ATP5H (ATP5H protein), Homo sapiens

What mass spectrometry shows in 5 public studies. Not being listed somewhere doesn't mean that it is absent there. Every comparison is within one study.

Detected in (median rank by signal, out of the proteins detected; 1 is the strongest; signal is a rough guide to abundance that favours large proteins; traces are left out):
- ReN-derived astrocytes	#240 of 2300 (1 study)
- brain microvascular endothelial cells	#820 of 4400 (2 studies, 810 to 840)

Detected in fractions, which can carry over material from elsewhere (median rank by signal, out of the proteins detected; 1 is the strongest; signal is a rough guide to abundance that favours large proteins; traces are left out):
- brain microvascular endothelial cells, extracellular vesicles	#810 of 2900 (1 study)

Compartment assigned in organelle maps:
- mitochondrion	NCI-H1568 cells, NCI-H1975 cells, NCI-H2009 cells, NCI-H727 cells

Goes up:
- pancreatic cells differentiated in vitro from human embryonic stem cell line HUES8; day 59 duct-like organoids vs day 13 pancreatic progenitors: 1.6x (n=3)